Title: Uncharacterized protein (B3GLCT), Gallus gallus

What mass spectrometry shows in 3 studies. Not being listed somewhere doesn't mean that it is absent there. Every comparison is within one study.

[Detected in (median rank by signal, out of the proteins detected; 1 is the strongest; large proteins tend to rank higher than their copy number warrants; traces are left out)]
brain | #2800 of 6300 (1 study)
chondrogenic micromass culture | #3000 of 5900 (1 study)

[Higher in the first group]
day 15 vs day 1 of chondrogenic culture [chondrogenic micromass cultures from chicken embryonic limb bud chondroprogenitor cells]: 1.9x (n=3)
day 6 vs day 1 of chondrogenic culture [chondrogenic micromass cultures from chicken embryonic limb bud chondroprogenitor cells]: 3.5x (n=3)

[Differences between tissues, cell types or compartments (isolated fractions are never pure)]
migrasomes (collagen) vs cell body [Gallus gallus embryo cells]: 2.8x higher (n=3)
migrasomes (trypsin) vs cell body [Gallus gallus embryo cells]: 2.4x higher (n=2)